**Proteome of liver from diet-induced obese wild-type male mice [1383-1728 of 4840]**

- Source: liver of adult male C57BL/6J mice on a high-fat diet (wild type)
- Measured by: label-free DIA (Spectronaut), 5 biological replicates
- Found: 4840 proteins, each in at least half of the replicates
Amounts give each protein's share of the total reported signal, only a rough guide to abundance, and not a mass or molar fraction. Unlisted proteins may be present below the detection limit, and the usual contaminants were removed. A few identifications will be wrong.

rank,gene,description,share (ppm),seen in
1383,Riok3,Serine/threonine-protein kinase RIO3,72,5/5
1384,Tmem134,Transmembrane protein 134,72,3/5
1385,Nop16,Nucleolar protein 16,71,4/5
1386,Atl2,Atlastin-2,71,5/5
1387,Cpt1a,"Carnitine O-palmitoyltransferase 1, liver isoform",71,5/5
1388,Ces1c,Carboxylesterase 1C,71,5/5
1389,Txnrd1,"Thioredoxin reductase 1, cytoplasmic",71,5/5
1390,Fcgr2,Low affinity immunoglobulin gamma Fc region receptor II,71,5/5
1391,Prpsap1,Phosphoribosyl pyrophosphate synthase-associated protein 1,71,4/5
1392,H1-5,Histone H1.5,71,5/5
1393,Hsd17b12,Very-long-chain 3-oxoacyl-CoA reductase,71,5/5
1394,Cox20,"Cytochrome c oxidase assembly protein COX20, mitochondrial",71,5/5
1395,Apoc2,Apolipoprotein C-II,71,5/5
1396,Tmsb10,Thymosin beta-10,70,5/5
1397,Bola2,BolA-like protein 2,70,5/5
1398,Chd2,Chromodomain-helicase-DNA-binding protein 2,70,5/5
1399,Fam3c,Protein FAM3C,70,5/5
1400,Wdr48,WD repeat-containing protein 48,70,5/5
1401,Arpc1a,Actin-related protein 2/3 complex subunit 1A,70,5/5
1402,Pomgnt2,"Protein O-linked-mannose beta-1,4-N-acetylglucosaminyltransferase 2",70,3/5
1403,Iyd,Iodotyrosine deiodinase 1,70,5/5
1404,Pxn,Paxillin,70,5/5
1405,Vim,Vimentin,70,5/5
1406,Ube2o,(E3-independent) E2 ubiquitin-conjugating enzyme UBE2O,70,5/5
1407,Fgf1,Fibroblast growth factor 1,70,5/5
1408,Dhx9,ATP-dependent RNA helicase A,70,5/5
1409,Urad,2-oxo-4-hydroxy-4-carboxy-5-ureidoimidazoline decarboxylase,70,5/5
1410,Scarb1,Scavenger receptor class B member 1,70,5/5
1411,Eif3g,Eukaryotic translation initiation factor 3 subunit G,70,5/5
1412,Stau1,Double-stranded RNA-binding protein Staufen homolog 1,70,5/5
1413,Paqr9,Membrane progesterone receptor epsilon,70,3/5
1414,Sfxn3,Sideroflexin-3,69,3/5
1415,Clptm1l,Lipid scramblase CLPTM1L,69,5/5
1416,Samm50,Sorting and assembly machinery component 50 homolog,69,5/5
1417,Kpnb1,Importin subunit beta-1,69,5/5
1418,Dnaja1,DnaJ homolog subfamily A member 1,69,5/5
1419,Ybx1,Y-box-binding protein 1,69,5/5
1420,Ccdc22,Coiled-coil domain-containing protein 22,69,4/5
1421,Gclm,Glutamate--cysteine ligase regulatory subunit,69,5/5
1422,Sumo1,Small ubiquitin-related modifier 1,69,5/5
1423,Atp6v1e1,V-type proton ATPase subunit E 1,69,5/5
1424,Asrgl1,Isoaspartyl peptidase/L-asparaginase,69,5/5
1425,Pdk2,"[Pyruvate dehydrogenase (acetyl-transferring)] kinase isozyme 2, mitochondrial",69,5/5
1426,Epb41l2,"Isoform of O70318, FERM domain-containing protein",69,5/5
1427,Psmc6,26S proteasome regulatory subunit 10B,69,5/5
1428,Ogdh,2-oxoglutarate dehydrogenase complex component E1,69,5/5
1429,Cdc42bpb,Serine/threonine-protein kinase MRCK beta,69,5/5
1430,Hdgfl2,Hepatoma-derived growth factor-related protein 2,69,5/5
1431,Pcmt1,Protein-L-isoaspartate(D-aspartate) O-methyltransferase,69,5/5
1432,Ide,"Isoform of Q9JHR7, Insulin-degrading enzyme",69,5/5
1433,Mtm1,Myotubularin,69,5/5
1434,Gmps,GMP synthase [glutamine-hydrolyzing],69,5/5
1435,Psmd2,26S proteasome non-ATPase regulatory subunit 2,68,5/5
1436,Pmm1,Phosphomannomutase 1,68,3/5
1437,Snrnp70,U1 small nuclear ribonucleoprotein 70 kDa,68,5/5
1438,Oxnad1,Oxidoreductase NAD-binding domain-containing protein 1,68,5/5
1439,Ppt1,Palmitoyl-protein thioesterase 1,68,5/5
1440,Epb41,Protein 4.1,68,5/5
1441,Acot7,Cytosolic acyl coenzyme A thioester hydrolase,68,5/5
1442,Ttc38,Tetratricopeptide repeat protein 38,68,5/5
1443,Maz,Myc-associated zinc finger protein,68,5/5
1444,Rab7a,Ras-related protein Rab-7a,68,5/5
1445,Blmh,Bleomycin hydrolase,68,5/5
1446,Gpi,Glucose-6-phosphate isomerase,68,5/5
1447,Zc3hav1,"Isoform of Q3UPF5, Zinc finger CCCH-type antiviral protein 1",68,5/5
1448,Npas3,Neuronal PAS domain-containing protein 3,68,3/5
1449,Pex5,Peroxisomal targeting signal 1 receptor,68,5/5
1450,Tpt1,Translationally-controlled tumor protein,67,5/5
1451,Copg1,Coatomer subunit gamma-1,67,5/5
1452,Tmem135,Transmembrane protein 135,67,5/5
1453,Eif2s2,Eukaryotic translation initiation factor 2 subunit 2,67,5/5
1454,Gpx4,Phospholipid hydroperoxide glutathione peroxidase GPX4,67,5/5
1455,Gabarapl1,Gamma-aminobutyric acid receptor-associated protein-like 1,67,5/5
1456,Slc22a1,Solute carrier family 22 member 1,67,5/5
1457,Acsm5,"Acyl-coenzyme A synthetase ACSM5, mitochondrial",67,5/5
1458,Clip1,"Isoform of Q922J3, CAP-Gly domain-containing linker protein 1",67,5/5
1459,Ppp2cb,Serine/threonine-protein phosphatase 2A catalytic subunit beta isoform,67,5/5
1460,Cald1,"Isoform of E9QA15, Caldesmon 1",67,5/5
1461,Clic4,Chloride intracellular channel protein 4,67,5/5
1462,Gbp7,Guanylate-binding protein 7,67,5/5
1463,Fetub,Fetuin-B,66,5/5
1464,Agap2,"Arf-GAP with GTPase, ANK repeat and PH domain-containing protein 2",66,3/5
1465,Abca6,ATP-binding cassette sub-family A member 6,66,4/5
1466,Pir,Pirin,66,5/5
1467,Fdft1,Squalene synthase,66,5/5
1468,Dhtkd1,2-oxoadipate dehydrogenase complex component E1,66,5/5
1469,Acad10,Acyl-CoA dehydrogenase family member 10,66,5/5
1470,Pak3,Serine/threonine-protein kinase PAK 3,66,5/5
1471,Pafah2,"Platelet-activating factor acetylhydrolase 2, cytoplasmic",66,3/5
1472,Uqcc6,Ubiquinol-cytochrome c reductase complex assembly factor 6,66,4/5
1473,C4b,Complement C4-B,66,5/5
1474,Nudt12,NAD-capped RNA hydrolase NUDT12,66,5/5
1475,Ndufb6,NADH dehydrogenase [ubiquinone] 1 beta subcomplex subunit 6,66,4/5
1476,Shtn1,Shootin-1,66,5/5
1477,Irf3,Interferon regulatory factor 3,66,5/5
1478,Mogs,Mannosyl-oligosaccharide glucosidase,66,5/5
1479,Cisd3,"CDGSH iron-sulfur domain-containing protein 3, mitochondrial",66,5/5
1480,Psmb5,Proteasome subunit beta type-5,66,4/5
1481,Lcat,Phosphatidylcholine-sterol acyltransferase,65,5/5
1482,Rtn4,Reticulon-4,65,5/5
1483,Pik3ap1,Phosphoinositide 3-kinase adapter protein 1,65,5/5
1484,Dad1,Dolichyl-diphosphooligosaccharide--protein glycosyltransferase subunit DAD1,65,3/5
1485,Ubl7,Ubiquitin-like protein 7,65,5/5
1486,Cse1l,Exportin-2,65,5/5
1487,Wdr91,WD repeat-containing protein 91,65,5/5
1488,Adh4,All-trans-retinol dehydrogenase [NAD(+)] ADH4,65,5/5
1489,Pin1,Peptidyl-prolyl cis-trans isomerase NIMA-interacting 1,65,3/5
1490,Ahctf1,Protein ELYS,65,5/5
1491,Ubfd1,Ubiquitin domain-containing protein UBFD1,65,5/5
1492,Rae1,mRNA export factor,65,5/5
1493,Actr1b,Beta-centractin,65,5/5
1494,Agpat2,1-acyl-sn-glycerol-3-phosphate acyltransferase beta,65,3/5
1495,Xpo1,Exportin-1,65,5/5
1496,Cd5l,CD5 antigen-like,64,5/5
1497,Sdf2l1,Stromal cell-derived factor 2-like protein 1,64,5/5
1498,Pfas,Phosphoribosylformylglycinamidine synthase,64,5/5
1499,Cbx1,Chromobox protein homolog 1,64,5/5
1500,Qki,KH domain-containing RNA-binding protein QKI,64,5/5
1501,Rps14,Small ribosomal subunit protein uS11,64,5/5
1502,Mrpl12,Large ribosomal subunit protein bL12m,64,5/5
1503,Tmem9b,Transmembrane protein 9B,64,5/5
1504,Mindy1,Ubiquitin carboxyl-terminal hydrolase MINDY-1,64,5/5
1505,Srprb,Signal recognition particle receptor subunit beta,64,5/5
1506,Rab5a,Ras-related protein Rab-5A,64,5/5
1507,Gns,N-acetylglucosamine-6-sulfatase,64,5/5
1508,Pcbd2,"Isoform of Q9CZL5, 4a-hydroxytetrahydrobiopterin dehydratase",64,5/5
1509,Ddc,Aromatic-L-amino-acid decarboxylase,64,5/5
1510,Raver1,Ribonucleoprotein PTB-binding 1,64,5/5
1511,Sptbn2,Spectrin beta chain,64,5/5
1512,Pak2,Serine/threonine-protein kinase PAK 2,64,5/5
1513,Copb1,Coatomer subunit beta,64,5/5
1514,Abhd6,Monoacylglycerol lipase ABHD6,64,5/5
1515,Mrps7,Small ribosomal subunit protein uS7m,64,5/5
1516,Denr,Density-regulated protein,64,5/5
1517,Slc4a1,Band 3 anion transport protein,64,5/5
1518,Psmc2,26S proteasome regulatory subunit 7,63,5/5
1519,Nars1,"Asparagine--tRNA ligase, cytoplasmic",63,5/5
1520,Gna11,Guanine nucleotide-binding protein subunit alpha-11,63,4/5
1521,Smarca5,SWI/SNF-related matrix-associated actin-dependent regulator of chromatin subfamily A member 5,63,5/5
1522,Bpnt1,"Isoform of Q9Z0S1, 3'(2'),5'-bisphosphate nucleotidase 1",63,5/5
1523,Arcn1,Coatomer subunit delta,63,5/5
1524,Uros,Uroporphyrinogen-III synthase,63,5/5
1525,Ufsp2,Ufm1-specific protease 2,63,5/5
1526,Septin9,Septin-9,63,5/5
1527,Rab18,Ras-related protein Rab-18,63,5/5
1528,Tomm20,Mitochondrial import receptor subunit TOM20 homolog,63,5/5
1529,Hsd17b2,Estradiol 17-beta-dehydrogenase 2,63,5/5
1530,Dhrs7,Dehydrogenase/reductase SDR family member 7,62,3/5
1531,Ppp3ca,Protein phosphatase 3 catalytic subunit alpha,62,5/5
1532,Eif1,Eukaryotic translation initiation factor 1,62,5/5
1533,Serpinf2,Alpha-2-antiplasmin,62,5/5
1534,Pon3,Serum paraoxonase/lactonase 3,62,5/5
1535,Ncstn,Nicastrin,62,4/5
1536,Rabl3,Rab-like protein 3,62,5/5
1537,Sri,Sorcin,62,5/5
1538,Anxa11,Annexin A11,62,5/5
1539,Crat,Carnitine O-acetyltransferase,62,5/5
1540,Sult1b1,Sulfotransferase 1B1,62,5/5
1541,Clec4f,"Isoform of P70194, C-type lectin domain family 4 member F",62,5/5
1542,Egfr,Epidermal growth factor receptor,62,5/5
1543,Tagln2,Transgelin-2,62,5/5
1544,Dnajc2,DnaJ homolog subfamily C member 2,61,5/5
1545,Rtcb,RNA-splicing ligase RtcB homolog,61,5/5
1546,Chil3,Chitinase-like protein 3,61,5/5
1547,Agfg1,Arf-GAP domain and FG repeat-containing protein 1,61,5/5
1548,Fermt2,Fermitin family homolog 2,61,5/5
1549,Rab6b,Ras-related protein Rab-6B,61,3/5
1550,Paxbp1,PAX3- and PAX7-binding protein 1,61,5/5
1551,Acsf3,"Malonate--CoA ligase ACSF3, mitochondrial",61,5/5
1552,Faf2,FAS-associated factor 2,61,4/5
1553,Tbca,Tubulin-specific chaperone A,61,5/5
1554,Ccdc66,Coiled-coil domain-containing protein 66,61,5/5
1555,Lipa,Lysosomal acid lipase/cholesteryl ester hydrolase,61,4/5
1556,Afmid,Kynurenine formamidase,61,4/5
1557,Lrrc47,Leucine-rich repeat-containing protein 47,61,5/5
1558,Ptpn11,Tyrosine-protein phosphatase non-receptor type 11,61,5/5
1559,Sar1b,Small COPII coat GTPase SAR1B,61,4/5
1560,Enpep,Glutamyl aminopeptidase,61,5/5
1561,Sec11a,Signal peptidase complex catalytic subunit SEC11A,61,5/5
1562,Gpihbp1,Glycosylphosphatidylinositol-anchored high density lipoprotein-binding protein 1,61,5/5
1563,Mpdu1,Mannose-P-dolichol utilization defect 1 protein,61,5/5
1564,Oplah,5-oxoprolinase,61,5/5
1565,Eps8l2,Epidermal growth factor receptor kinase substrate 8-like protein 2,61,5/5
1566,Map4,Microtubule-associated protein 4,61,5/5
1567,Esyt1,Extended synaptotagmin-1,60,5/5
1568,Ptbp3,Polypyrimidine tract-binding protein 3,60,5/5
1569,Gfer,FAD-linked sulfhydryl oxidase ALR,60,5/5
1570,Asph,Aspartyl/asparaginyl beta-hydroxylase,60,5/5
1571,Dlat,"Dihydrolipoyllysine-residue acetyltransferase component of pyruvate dehydrogenase complex, mitochondrial",60,5/5
1572,Ddx17,Probable ATP-dependent RNA helicase DDX17,60,5/5
1573,Psmb8,Proteasome subunit beta type-8,60,3/5
1574,Ccdc47,PAT complex subunit CCDC47,60,5/5
1575,Ca1,Carbonic anhydrase 1,60,5/5
1576,Tmem33,Transmembrane protein 33,60,3/5
1577,G6pdx,Glucose-6-phosphate 1-dehydrogenase X,60,5/5
1578,Eif4g1,Eukaryotic translation initiation factor 4 gamma 1,60,5/5
1579,Nat8f5,Probable N-acetyltransferase family 8 member 5,60,3/5
1580,Isoc2a,Isochorismatase domain-containing protein 2A,60,5/5
1581,Ctsa,Lysosomal protective protein,60,5/5
1582,Chchd3,MICOS complex subunit Mic19,60,5/5
1583,Pitpna,Phosphatidylinositol transfer protein alpha isoform,60,5/5
1584,Srsf5,Serine/arginine-rich splicing factor 5,60,5/5
1585,Iqsec2,IQ motif and SEC7 domain-containing protein 2,60,4/5
1586,Gaa,Lysosomal alpha-glucosidase,60,5/5
1587,Col6a3,"Collagen, type VI, alpha 3",60,5/5
1588,Pym1,Partner of Y14 and mago,60,5/5
1589,Cbr4,3-oxoacyl-[acyl-carrier-protein] reductase,60,5/5
1590,Synj2bp,Synaptojanin-2-binding protein,59,5/5
1591,Cnp,"2',3'-cyclic-nucleotide 3'-phosphodiesterase",59,5/5
1592,Rdh11,Retinol dehydrogenase 11,59,5/5
1593,Ccdc25,Coiled-coil domain-containing protein 25,59,5/5
1594,Rusf1,"Isoform of Q91W34, RUS family member 1",59,5/5
1595,Steap4,Metalloreductase STEAP4,59,5/5
1596,Efl1,Elongation factor-like GTPase 1,59,5/5
1597,Mlec,Malectin,59,5/5
1598,Cdk5,Cyclin-dependent kinase 5,59,5/5
1599,Mrpl37,Large ribosomal subunit protein mL37,59,5/5
1600,Mgll,Monoglyceride lipase,59,5/5
1601,Ehmt1,Histone-lysine N-methyltransferase EHMT1,59,5/5
1602,Reep5,"Isoform of Q60870, Receptor expression-enhancing protein",59,5/5
1603,Lamp2,Lysosome-associated membrane glycoprotein 2,59,5/5
1604,Sfxn2,Sideroflexin-2,59,3/5
1605,Rab32,Ras-related protein Rab-32,59,5/5
1606,Cyth2,Cytohesin-2,58,3/5
1607,Spta1,"Spectrin alpha chain, erythrocytic 1",58,5/5
1608,Ccar1,Cell division cycle and apoptosis regulator protein 1,58,5/5
1609,Srp9,Signal recognition particle 9 kDa protein,58,5/5
1610,Idh3b,Isocitrate dehydrogenase,58,5/5
1611,Vcp,Transitional endoplasmic reticulum ATPase,58,5/5
1612,Eif3j1/Eif3j2,Eukaryotic translation initiation factor 3 subunit J-A,58,5/5
1613,Commd1,COMM domain-containing protein 1,58,5/5
1614,Ergic1,Endoplasmic reticulum-Golgi intermediate compartment protein 1,58,5/5
1615,Mecp2,Methyl-CpG-binding protein 2,58,5/5
1616,Cct3,T-complex protein 1 subunit gamma,58,5/5
1617,Sod3,Extracellular superoxide dismutase [Cu-Zn],58,3/5
1618,Ppp2r5d,"Isoform of Q7TNL5, Serine/threonine-protein phosphatase 2A 56 kDa regulatory subunit",58,5/5
1619,Dido1,Death-inducer obliterator 1,58,5/5
1620,Ei24,Etoposide-induced protein 2.4,58,5/5
1621,Mecr,"Enoyl-[acyl-carrier-protein] reductase, mitochondrial",58,5/5
1622,Rbbp7,Histone-binding protein RBBP7,58,5/5
1623,Pals2,Protein PALS2,58,5/5
1624,Psme2,Proteasome activator complex subunit 2,58,5/5
1625,Rap1b,Ras-related protein Rap-1b,58,3/5
1626,Ago1,Protein argonaute-1,58,5/5
1627,Pfdn6,Prefoldin subunit 6,58,5/5
1628,Mapk1,Mitogen-activated protein kinase 1,58,5/5
1629,Gfm2,"Ribosome-releasing factor 2, mitochondrial",58,5/5
1630,Acyp1,Acylphosphatase-1,58,5/5
1631,Abcf3,ATP-binding cassette sub-family F member 3,58,5/5
1632,Poldip2,Polymerase delta-interacting protein 2,58,3/5
1633,Ptma,Prothymosin alpha,58,5/5
1634,Abracl,Costars family protein ABRACL,57,3/5
1635,Tymp,Thymidine phosphorylase,57,5/5
1636,Lrpprc,"Leucine-rich PPR motif-containing protein, mitochondrial",57,5/5
1637,Fkbp5,Peptidyl-prolyl cis-trans isomerase FKBP5,57,5/5
1638,Psma4,Proteasome subunit alpha type-4,57,4/5
1639,Flad1,FAD synthase,57,5/5
1640,Srm,Spermidine synthase,57,5/5
1641,Slmap,Sarcolemmal membrane-associated protein,57,5/5
1642,Pts,6-pyruvoyl tetrahydrobiopterin synthase,57,5/5
1643,Hnrnpll,Heterogeneous nuclear ribonucleoprotein L-like,57,5/5
1644,Eif4h,Eukaryotic translation initiation factor 4H,57,5/5
1645,Myl6,Myosin light polypeptide 6,57,5/5
1646,Nomo1,BOS complex subunit NOMO1,57,5/5
1647,Dnajc3,DnaJ homolog subfamily C member 3,57,5/5
1648,Snrnp40,U5 small nuclear ribonucleoprotein 40 kDa protein,57,5/5
1649,Ilk,Scaffold protein ILK,57,5/5
1650,Hspa4l,Heat shock 70 kDa protein 4L,57,5/5
1651,S100a9,Protein S100-A9,57,5/5
1652,Pon1,Serum paraoxonase/arylesterase 1,57,5/5
1653,Qars1,Glutamine--tRNA ligase,57,5/5
1654,Cenpv,Centromere protein V,57,5/5
1655,Psma3,Proteasome subunit alpha type-3,57,5/5
1656,Tsn,Translin,57,5/5
1657,Ubxn6,UBX domain-containing protein 6,57,5/5
1658,Pdcd6ip,Programmed cell death 6-interacting protein,57,5/5
1659,Aimp1,Aminoacyl tRNA synthase complex-interacting multifunctional protein 1,57,5/5
1660,Tstd3,Thiosulfate sulfurtransferase/rhodanese-like domain-containing protein 3,56,5/5
1661,Sumo2,Small ubiquitin-related modifier 2,56,5/5
1662,Tango2,Transport and Golgi organization 2 homolog,56,3/5
1663,Eif2s3x,"Eukaryotic translation initiation factor 2 subunit 3, X-linked",56,5/5
1664,Prps1,Ribose-phosphate pyrophosphokinase 1,56,5/5
1665,Sbds,Ribosome maturation protein SBDS,56,5/5
1666,Rbks,Ribokinase,56,5/5
1667,Atp13a1,Endoplasmic reticulum transmembrane helix translocase,56,5/5
1668,Tmpo,"Lamina-associated polypeptide 2, isoforms beta/delta/epsilon/gamma",56,5/5
1669,Sugct,Succinyl-CoA:glutarate CoA-transferase,56,5/5
1670,Pgam5,"Serine/threonine-protein phosphatase PGAM5, mitochondrial",56,3/5
1671,Apob,Apolipoprotein B-100,56,5/5
1672,Pcyt1a,Choline-phosphate cytidylyltransferase A,56,5/5
1673,Lage3,EKC/KEOPS complex subunit Lage3,56,5/5
1674,Mavs,Mitochondrial antiviral-signaling protein,56,5/5
1675,Clta,"Isoform of O08585, Clathrin light chain",56,5/5
1676,Sel1l,Protein sel-1 homolog 1,56,5/5
1677,Napa,Alpha-soluble NSF attachment protein,56,5/5
1678,Tbcb,Tubulin-folding cofactor B,55,5/5
1679,Slc4a4,"Isoform of O88343, Anion exchange protein",55,5/5
1680,MGI:1920717,Mitochondrial protein C2orf69 homolog,55,5/5
1681,Ndrg1,Protein NDRG1,55,5/5
1682,Stard5,StAR-related lipid transfer protein 5,55,5/5
1683,Vmp1,Vacuole membrane protein 1,55,5/5
1684,Mrpl1,Large ribosomal subunit protein uL1m,55,5/5
1685,Edf1,Endothelial differentiation-related factor 1,55,5/5
1686,Twf1,Twinfilin-1,55,5/5
1687,Rad23b,UV excision repair protein RAD23 homolog B,55,5/5
1688,Smu1,WD40 repeat-containing protein SMU1,55,5/5
1689,U2af2,Splicing factor U2AF 65 kDa subunit,55,5/5
1690,Acot2,"Acyl-coenzyme A thioesterase 2, mitochondrial",55,5/5
1691,Cyp2c54,Cytochrome P450 2C54,55,5/5
1692,Ubap2,Ubiquitin-associated protein 2,55,5/5
1693,Mtx2,Metaxin-2,55,5/5
1694,Bmp2k,BMP-2-inducible protein kinase,55,5/5
1695,Pstpip2,Proline-serine-threonine phosphatase-interacting protein 2,55,5/5
1696,Pccb,"Propionyl-CoA carboxylase beta chain, mitochondrial",55,5/5
1697,Pfdn2,Prefoldin subunit 2,55,5/5
1698,Uchl3,Ubiquitin carboxyl-terminal hydrolase isozyme L3,55,5/5
1699,Fkbp4,Peptidyl-prolyl cis-trans isomerase FKBP4,55,5/5
1700,Spag9,C-Jun-amino-terminal kinase-interacting protein 4,55,5/5
1701,Ddah2,Putative hydrolase DDAH2,55,5/5
1702,S100a13,Protein S100-A13,55,5/5
1703,Gss,Glutathione synthetase,54,5/5
1704,Nmt1,Glycylpeptide N-tetradecanoyltransferase 1,54,5/5
1705,Exoc5,Exocyst complex component 5,54,5/5
1706,Plbd2,Putative phospholipase B-like 2,54,5/5
1707,Hax1,HCLS1-associated protein X-1,54,4/5
1708,Ppm1g,Protein phosphatase 1G,54,5/5
1709,Nudcd2,NudC domain-containing protein 2,54,5/5
1710,Psme4,Proteasome activator complex subunit 4,54,5/5
1711,Degs1,Sphingolipid delta(4)-desaturase DES1,54,4/5
1712,Phyh,"Phytanoyl-CoA dioxygenase, peroxisomal",54,5/5
1713,Serpinc1,Antithrombin-III,54,5/5
1714,Srsf11,RRM domain-containing protein,54,5/5
1715,Lyplal1,Lysophospholipase-like protein 1,54,5/5
1716,Cpne3,Copine-3,54,3/5
1717,Cyp4f14,Leukotriene-B4 omega-hydroxylase 3,54,5/5
1718,Cdv3,Protein CDV3,54,5/5
1719,Taf15,"TAF15 RNA polymerase II, TATA box binding protein (TBP)-associated factor",54,5/5
1720,Snx9,Sorting nexin-9,53,5/5
1721,Apool,MICOS complex subunit Mic27,53,5/5
1722,Septin7,Septin-7,53,5/5
1723,Ube2m,NEDD8-conjugating enzyme Ubc12,53,5/5
1724,Casp3,Caspase-3,53,5/5
1725,Dync1h1,Cytoplasmic dynein 1 heavy chain 1,53,5/5
1726,Hspb1,Heat shock protein beta-1,53,5/5
1727,Echdc1,Ethylmalonyl-CoA decarboxylase,53,5/5
1728,Iqgap1,Ras GTPase-activating-like protein IQGAP1,53,5/5